# C4B63_48g132, Putative universal minicircle sequence binding protein, Trypanosoma cruzi [A0A2V2V323]

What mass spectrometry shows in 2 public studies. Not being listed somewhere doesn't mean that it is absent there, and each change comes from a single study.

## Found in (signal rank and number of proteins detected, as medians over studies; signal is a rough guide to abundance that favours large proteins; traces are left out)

- cultured cells: #430 of 3200 (1 study)
- trypomastigotes: #490 of 2300 (1 study)
- cultured cells (Trypanosoma cruzi with Rattus norvegicus): #610 of 3100 (1 study)

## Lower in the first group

- metacyclic trypomastigotes vs epimastigotes — Trypanosoma cruzi Sylvio X10 metacyclic trypomastigotes purified from culture vs Trypanosoma cruzi Sylvio X10 epimastigotes from axenic culture — 2.3-fold (n=4)